CELE_W09B6.4 (Elongator complex protein 5) in Caenorhabditis elegans

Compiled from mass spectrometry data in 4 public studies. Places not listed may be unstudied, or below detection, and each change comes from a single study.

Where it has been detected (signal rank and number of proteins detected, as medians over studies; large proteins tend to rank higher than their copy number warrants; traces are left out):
- whole organism — no. 3300 of 5100 (2 studies, 3100 to 3400)

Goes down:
- added Sip1 vs no added chaperone [soluble fraction of lysate from non-synchronized hsp-17 deletion Caenorhabditis elegans heated at 37 °C]: 2× (n=4)
- daf-2(e1370) vs wild type, both at day 15 of adulthood [whole adult C. elegans worms]: 7.4× (n=4)